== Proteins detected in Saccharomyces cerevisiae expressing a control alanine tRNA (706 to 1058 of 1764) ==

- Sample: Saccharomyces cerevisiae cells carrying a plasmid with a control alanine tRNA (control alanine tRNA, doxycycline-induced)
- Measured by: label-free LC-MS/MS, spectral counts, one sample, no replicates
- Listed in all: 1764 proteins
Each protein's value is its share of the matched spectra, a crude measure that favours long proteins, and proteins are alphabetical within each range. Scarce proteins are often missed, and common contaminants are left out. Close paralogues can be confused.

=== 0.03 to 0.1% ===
symbol,name
ABF1,ARS-binding factor 1
ABP140,tRNA(Thr) (cytosine(32)-N(3))-methyltransferase
ACH1,Acetyl-CoA hydrolase
AFG2,ATPase family gene 2 protein
AFG3,Mitochondrial inner membrane m-AAA protease component YTA10
AIM17,Probable oxidoreductase AIM17
AKL1,Serine/threonine-protein kinase AKL1
ALK1,Serine/threonine-protein kinase Haspin homolog ALK1
ALO1,"D-arabinono-1,4-lactone oxidase"
APD1,Actin patches distal protein 1
APL1,AP-2 complex subunit beta
ARC1,tRNA-aminoacylation cofactor ARC1
ARO3,"Phospho-2-dehydro-3-deoxyheptonate aldolase, phenylalanine-inhibited"
ATM1,"Iron-sulfur clusters transporter ATM1, mitochondrial"
AVT1,Vacuolar amino acid transporter 1
BCH1,Protein BCH1
BCH2,Protein BCH2
BEM3,GTPase-activating protein BEM3
BNA6,Nicotinate-nucleotide pyrophosphorylase [carboxylating]
BNI1,Protein BNI1
BNI4,Protein BNI4
BOI2,BEM1-interacting protein 2
BPL1,Biotin--protein ligase
BUD3,Bud site selection protein 3
CAB4,Phosphopantetheine adenylyltransferase
CAP2,F-actin-capping protein subunit beta
CBP3,"Protein CBP3, mitochondrial"
CCC1,Protein CCC1
CDC14,Tyrosine-protein phosphatase CDC14
CDC28,Cyclin-dependent kinase 1
CET1,mRNA-capping enzyme subunit beta
CFT1,Protein CFT1
CHS1,Chitin synthase 1
CHS2,Chitin synthase 2
CKA2,Casein kinase II subunit alpha'
CMP2,Serine/threonine-protein phosphatase 2B catalytic subunit A2
CSC1,Calcium permeable stress-gated cation channel 1
CTR9,RNA polymerase-associated protein CTR9
CUE1,Coupling of ubiquitin conjugation to ER degradation protein 1
CUE5,Ubiquitin-binding protein CUE5
CYC8,General transcriptional corepressor CYC8
DBP5,ATP-dependent RNA helicase DBP5
DBP6,ATP-dependent RNA helicase DBP6
DBP7,ATP-dependent RNA helicase DBP7
DFM1,DER1-like family member protein 1
DIG1,Down-regulator of invasive growth 1
DLD1,"D-lactate dehydrogenase [cytochrome] 1, mitochondrial"
DPH2,2-(3-amino-3-carboxypropyl)histidine synthase subunit 2
DPM1,Dolichol-phosphate mannosyltransferase
DPP1,Diacylglycerol pyrophosphate phosphatase 1
DRS1,ATP-dependent RNA helicase DRS1
DUG2,Probable di- and tripeptidase DUG2
EFM1,Protein-lysine N-methyltransferase EFM1
EFM5,Protein-lysine N-methyltransferase EFM5
EMC2,ER membrane protein complex subunit 2
EMP24,Endosomal protein P24B
ENT1,Epsin-1
ENT3,Epsin-3
ERG13,Hydroxymethylglutaryl-CoA synthase
ERG4,Delta(24(24(1)))-sterol reductase ERG4
FAA1,Long-chain-fatty-acid--CoA ligase 1
FAA4,Long-chain-fatty-acid--CoA ligase 4
FAB1,1-phosphatidylinositol 3-phosphate 5-kinase FAB1
FET5,Iron transport multicopper oxidase FET5
FOL1,Folic acid synthesis protein FOL1
FTR1,Plasma membrane iron permease
FUM1,"Fumarate hydratase, mitochondrial"
GCD14,tRNA (adenine(58)-N(1))-methyltransferase catalytic subunit TRM61
GCN3,Translation initiation factor eIF2B subunit alpha
GDE1,Glycerophosphocholine phosphodiesterase GDE1
GDH2,NAD-specific glutamate dehydrogenase
GGA2,ADP-ribosylation factor-binding protein GGA2
GIS2,Zinc finger protein GIS2
GLO3,ADP-ribosylation factor GTPase-activating protein GLO3
GPB1,Guanine nucleotide-binding protein subunit beta 1
GPH1,Glycogen phosphorylase
GPI16,GPI transamidase component GPI16
GPT2,Glycerol-3-phosphate O-acyltransferase 2
GSF2,Glucose-signaling factor 2
GSH2,Glutathione synthetase GSH2
GTS1,Protein GTS1
HEK2,Heterogeneous nuclear rnp K-like protein 2
HGH1,Protein HGH1
HOG1,Mitogen-activated protein kinase HOG1
HOS3,Histone deacetylase HOS3
HSH155,U2 snRNP component HSH155
HUL5,E3 ubiquitin-protein ligase HUL5
IDH1,"Isocitrate dehydrogenase [NAD] subunit 1, mitochondrial"
IMP4,U3 small nucleolar ribonucleoprotein protein IMP4
IRA1,Inhibitory regulator protein IRA1
IRA2,Inhibitory regulator protein IRA2
IRC5,Uncharacterized ATP-dependent helicase IRC5
IRR1,Cohesin subunit SCC3
ISN1,IMP-specific 5'-nucleotidase 1
ISW2,ISWI chromatin-remodeling complex ATPase ISW2
ITC1,Imitation switch two complex protein 1
KAP104,Importin subunit beta-2
KAP114,Importin subunit beta-5
KAP122,Importin beta-like protein KAP122
KCS1,Inositol hexakisphosphate kinase 1
KES1,Oxysterol-binding protein homolog 4
KIN2,Serine/threonine-protein kinase KIN2
KIN4,Serine/threonine-protein kinase KIN4
KOG1,Target of rapamycin complex 1 subunit KOG1
KRE2,Glycolipid 2-alpha-mannosyltransferase
LAS17,Proline-rich protein LAS17
LDB19,Protein LDB19
LEC1,PX domain-containing protein LEC1
LEM3,Phospholipid-transporting ATPase accessory subunit LEM3
LIA1,Deoxyhypusine hydroxylase
LSB5,LAS seventeen-binding protein 5
LST8,Target of rapamycin complex subunit LST8
LTV1,Protein LTV1
MAK16,Protein MAK16
MAK21,Ribosome biogenesis protein MAK21
MAP1,Methionine aminopeptidase 1
MAS2,Mitochondrial-processing peptidase subunit alpha
MEF1,"Elongation factor G, mitochondrial"
MET12,Methylenetetrahydrofolate reductase 1
MET5,Sulfite reductase [NADPH] subunit beta
MGM1,"Dynamin-like GTPase MGM1, mitochondrial"
MGM101,Mitochondrial genome maintenance protein MGM101
MKT1,Post-transcriptional regulator MKT1
MNN9,Mannan polymerase complexes subunit MNN9
MRP7,Large ribosomal subunit protein bL27m
MSS4,Phosphatidylinositol 4-phosphate 5-kinase MSS4
MYO3,Myosin-3
NAR1,Cytosolic Fe-S cluster assembly factor NAR1
NBA1,Protein NBA1
NCE102,Non-classical export protein 2
NEO1,Phospholipid-transporting ATPase NEO1
NFS1,"Cysteine desulfurase, mitochondrial"
NIP7,60S ribosome subunit biogenesis protein NIP7
NMD2,Nonsense-mediated mRNA decay protein 2
NOC3,Nucleolar complex-associated protein 3
NOP13,Nucleolar protein 13
NPA3,GPN-loop GTPase 1
NSA2,Ribosome biogenesis protein NSA2
NSG2,Protein NSG2
NUP159,Nucleoporin NUP159
OSH3,Oxysterol-binding protein homolog 3
PAM1,Protein PAM1
PAN1,Actin cytoskeleton-regulatory complex protein PAN1
PAN6,Pantoate--beta-alanine ligase
PBP1,PAB1-binding protein 1
PEP8,Carboxypeptidase Y-deficient protein 8
PFF1,Vacuolar membrane protease
PIK1,Phosphatidylinositol 4-kinase PIK1
PIS1,CDP-diacylglycerol--inositol 3-phosphatidyltransferase
PKH1,Serine/threonine-protein kinase PKH1
PLB1,Lysophospholipase 1
PMC1,Calcium-transporting ATPase 2
PMT1,Dolichyl-phosphate-mannose--protein mannosyltransferase 1
PMU1,Probable phosphoglycerate mutase PMU1
PNP1,Purine nucleoside phosphorylase
POM152,Nucleoporin POM152
PPN1,Endopolyphosphatase
PRE3,Proteasome subunit beta type-1
PRE5,Proteasome subunit alpha type-6
PSK1,Serine/threonine-protein kinase PSK1
PTM1,Membrane protein PTM1
PUS1,tRNA pseudouridine synthase 1
PWP1,Periodic tryptophan protein 1
QCR2,"Cytochrome b-c1 complex subunit 2, mitochondrial"
QDR3,Quinidine resistance protein 3
RAI1,Decapping nuclease RAI1
RAP1,DNA-binding protein RAP1
RAV1,Regulator of V-ATPase in vacuolar membrane protein 1
RBG1,Ribosome-interacting GTPase 1
RCL1,rRNA processing protein RCL1
REG1,Resistance to glucose repression protein 1
REH1,Cytoplasmic 60S subunit biogenesis factor REH1
RHO1,GTP-binding protein RHO1
RIO2,Serine/threonine-protein kinase RIO2
RIX1,Pre-rRNA-processing protein RIX1
RNA14,mRNA 3'-end-processing protein RNA14
ROM2,RHO1 GDP-GTP exchange protein 2
ROT2,Glucosidase 2 subunit alpha
RPB5,"DNA-directed RNA polymerases I, II, and III subunit RPABC1"
RPB8,"DNA-directed RNA polymerases I, II, and III subunit RPABC3"
RPB9,DNA-directed RNA polymerase II subunit RPB9
RPC40,DNA-directed RNA polymerases I and III subunit RPAC1
RPC53,DNA-directed RNA polymerase III subunit RPC4
RPC82,DNA-directed RNA polymerase III subunit RPC3
RPF1,Ribosome production factor 1
RPL16B,Large ribosomal subunit protein uL13B
RPL24A,Large ribosomal subunit protein eL24A
RPL27A,Large ribosomal subunit protein eL27A
RPL37A,Large ribosomal subunit protein eL37A
RPL6B,Large ribosomal subunit protein eL6B
RPN10,26S proteasome regulatory subunit RPN10
RPS10B,Small ribosomal subunit protein eS10B
RPS12,Small ribosomal subunit protein eS12
RPS16A,Small ribosomal subunit protein uS9A
RPS25A,Small ribosomal subunit protein eS25A
RPS29B,Small ribosomal subunit protein uS14B
RQC2,Ribosome quality control complex subunit 2
RRP1,Ribosomal RNA-processing protein 1
RRP6,Exosome complex exonuclease RRP6
RSA4,Ribosome assembly protein 4
RSC3,Chromatin structure-remodeling complex protein RSC3
RSC8,Chromatin structure-remodeling complex protein RSC8
SAP185,SIT4-associating protein SAP185
SBP1,Single-stranded nucleic acid-binding protein
SCH9,Serine/threonine-protein kinase SCH9
SEA4,SEH-associated protein 4
SEC14,SEC14 cytosolic factor
SEC2,Rab guanine nucleotide exchange factor SEC2
SEC5,Exocyst complex component SEC5
SEC61,Protein transport protein SEC61
SEC62,Translocation protein SEC62
SEG1,Eisosome protein SEG1
SEH1,Nucleoporin SEH1
SET5,Histone-lysine N-methyltransferase SET5
SFA1,S-(hydroxymethyl)glutathione dehydrogenase
SGV1,Serine/threonine-protein kinase BUR1
SHE4,SWI5-dependent HO expression protein 4
SHS1,Seventh homolog of septin 1
SIS2,Phosphopantothenoylcysteine decarboxylase subunit SIS2
SIT4,Serine/threonine-protein phosphatase PP1-1
SKT5,Chitin synthase regulator SKT5
SMI1,Cell wall assembly regulator SMI1
SNF1,Carbon catabolite-derepressing protein kinase
SPT8,SAGA complex subunit SPT8
SRO9,RNA-binding protein SRO9
SSA1,Heat shock protein SSA1
SSE2,Heat shock protein homolog SSE2
SSH1,Sec sixty-one protein homolog
SSK2,MAP kinase kinase kinase SSK2
SSO1,Protein SSO1
STT4,Phosphatidylinositol 4-kinase STT4
SUM1,Suppressor of mar1-1 protein
SWH1,Oxysterol-binding protein homolog 1
SYH1,SMY2 homolog 2
TAF6,SAGA complex/transcription factor TFIID complex subunit TAF6
TAH11,Cell division cycle protein CDT1
TAH18,NADPH-dependent diflavin oxidoreductase 1
TBF1,Protein TBF1
TCB3,Tricalbin-3
TMT1,Trans-aconitate 3-methyltransferase
TOS7,Uncharacterized membrane protein TOS7
TPK1,cAMP-dependent protein kinase type 1
TRM9,tRNA (carboxymethyluridine(34)-5-O)-methyltransferase
TSC13,Very-long-chain enoyl-CoA reductase
TY1B-DR6,Transposon Ty1-DR6 Gag-Pol polyprotein
TYW1,S-adenosyl-L-methionine-dependent tRNA 4-demethylwyosine synthase
UBA4,Adenylyltransferase and sulfurtransferase UBA4
UBP1,Ubiquitin carboxyl-terminal hydrolase 1
UBP3,Ubiquitin carboxyl-terminal hydrolase 3
URA3,Orotidine 5'-phosphate decarboxylase
URE2,Transcriptional regulator URE2
USA1,U1 SNP1-associating protein 1
UTP13,U3 small nucleolar RNA-associated protein 13
UTP22,U3 small nucleolar RNA-associated protein 22
UTP5,U3 small nucleolar RNA-associated protein 5
VMS1,tRNA endonuclease VMS1
WHI4,Protein WHI4
YAP1801,Clathrin coat assembly protein AP180A
YDJ1,Mitochondrial protein import protein MAS5
YGL140C,Uncharacterized membrane protein YGL140C
YGR054W,Eukaryotic translation initiation factor 2A
YGR210C,Uncharacterized GTP-binding protein YGR210C
YIL108W,Putative zinc metalloproteinase YIL108W
YMC1,Mitochondrial glycine transporter YMC1
YMC2,"Carrier protein YMC2, mitochondrial"
YME1,Mitochondrial inner membrane i-AAA protease supercomplex subunit YME1
YMR102C,WD repeat-containing protein YMR102C
YMR124W,Uncharacterized protein YMR124W
YNK1,Nucleoside diphosphate kinase
YNL247W,Cysteine--tRNA ligase
YOL098C,Uncharacterized protein YOL098C
YOR283W,Broad-specificity phosphatase YOR283W
YPR1,Aldehyde reductase YPR1
YPT31,GTP-binding protein YPT31/YPT8

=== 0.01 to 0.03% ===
symbol,description
ADH6,NADP-dependent alcohol dehydrogenase 6
ARC18,Actin-related protein 2/3 complex subunit 3
ARD1,N-terminal acetyltransferase A complex catalytic subunit ARD1
ARX1,Probable metalloprotease ARX1
BIO2,"Biotin synthase, mitochondrial"
BRO1,Vacuolar-sorting protein BRO1
BUD22,Bud site selection protein 22
CAR1,Arginase
CDC73,Cell division control protein 73
CEX1,Cytoplasmic export protein 1
CIR2,"Probable electron transfer flavoprotein-ubiquinone oxidoreductase, mitochondrial"
COG8,Conserved oligomeric Golgi complex subunit 8
CPR1,Peptidyl-prolyl cis-trans isomerase
CPR5,Peptidyl-prolyl cis-trans isomerase D
CPS1,Carboxypeptidase S
DCP2,m7GpppN-mRNA hydrolase
DIM1,Dimethyladenosine transferase
DPH5,Diphthine methyl ester synthase
ERG27,3-keto-steroid reductase ERG27
ERG5,C-22 sterol desaturase ERG5
ERP3,Protein ERP3
FLC3,Putative flavin carrier protein 3
GCD1,Translation initiation factor eIF2B subunit gamma
GEA2,ARF guanine-nucleotide exchange factor 2
GYL1,Probable GTPase-activating protein GYL1
HBS1,Elongation factor 1 alpha-like protein
HHT1,Histone H3
HOC1,Putative glycosyltransferase HOC1
HTB2,Histone H2B.2
KEL3,Kelch repeat-containing protein 3
KRE6,Beta-glucan synthesis-associated protein KRE6
LEU2,3-isopropylmalate dehydrogenase
LHP1,La protein homolog
LSM3,LSM complex subunit LSM3
MCP2,ABC1 family protein MCP2
MCY1,Putative mitochondrial cysteine synthase
MEX67,mRNA export factor MEX67
MNN5,"Alpha-1,2-mannosyltransferase MNN5"
MRT4,Ribosome assembly factor MRT4
NCR1,NPC intracellular sterol transporter 1-related protein 1
NOB1,20S-pre-rRNA D-site endonuclease NOB1
NOP12,Nucleolar protein 12
NOP9,Nucleolar protein 9
NVJ2,Nucleus-vacuole junction protein 2
PER33,Pore and endoplasmic reticulum protein of 33 kDa
POM33,Pore membrane protein of 33 kDa
PRD1,Saccharolysin
PXP2,Peroxisomal protein 2
REP1,Partitioning protein REP1
RIM1,"Single-stranded DNA-binding protein RIM1, mitochondrial"
RKM1,Ribosomal lysine N-methyltransferase 1
RLP7,Ribosome biogenesis protein RLP7
RMD1,Sporulation protein RMD1
ROK1,ATP-dependent RNA helicase ROK1
RPD3,Histone deacetylase RPD3
RPL22A,Large ribosomal subunit protein eL22A
RPL28,Large ribosomal subunit protein uL15
RPN7,26S proteasome regulatory subunit RPN7
RPN9,26S proteasome regulatory subunit RPN9
RPS6A,Small ribosomal subunit protein eS6A
RRB1,Ribosome assembly protein RRB1
RSC1,Chromatin structure-remodeling complex subunit RSC1
SEC13,Protein transport protein SEC13
SHM1,"Serine hydroxymethyltransferase, mitochondrial"
SKG1,Suppressor of lethality of KEX2 GAS1 double null mutant protein 1
SPE3,Spermidine synthase SPE3
SUI3,Eukaryotic translation initiation factor 2 subunit beta
SWP1,Dolichyl-diphosphooligosaccharide--protein glycosyltransferase subunit SWP1
TEF4,Elongation factor 1-gamma 2
TMA108,Protein TMA108
TRM11,tRNA (guanine(10)-N(2))-methyltransferase
VMA5,V-type proton ATPase subunit C
YEH2,Sterol esterase 2
YHR112C,Uncharacterized trans-sulfuration enzyme YHR112C
YIP4,Protein YIP4
YLL032C,KH domain-containing protein YLL032C
YLR257W,Uncharacterized protein YLR257W
YMR226C,NADP-dependent 3-hydroxy acid dehydrogenase
YTM1,Ribosome biogenesis protein YTM1